## Thioredoxin M5, chloroplastic (TRXM), Oryza sativa [Q9ZP20]

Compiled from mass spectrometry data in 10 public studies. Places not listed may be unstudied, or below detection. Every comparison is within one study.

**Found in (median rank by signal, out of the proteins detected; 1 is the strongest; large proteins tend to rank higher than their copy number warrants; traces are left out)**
- seedling: rank 46 of 4200 (1 study)
- leaf: rank 150 of 4500 (8 studies, middle half 86 to 190)
- shoot: rank 200 of 4300 (1 study)
- shoot (Oryza sativa with Rhizoctonia solani): rank 200 of 4300 (1 study)
- leaf (Oryza sativa with Schizotetranychus oryzae): rank 100 of 510 (1 study)
- leaf (Oryza sativa with Magnaporthe oryzae): rank 470 of 2300 (1 study)

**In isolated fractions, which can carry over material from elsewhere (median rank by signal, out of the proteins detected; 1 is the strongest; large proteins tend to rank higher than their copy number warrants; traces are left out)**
- shoot, extracellular vesicles (Oryza sativa with Rhizoctonia solani): rank 530 of 3300 (1 study)
- shoot, extracellular vesicles: rank 590 of 3900 (1 study)

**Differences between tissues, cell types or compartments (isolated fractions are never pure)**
- Oryza sativa | seed vs leaf | 6x lower (n=3)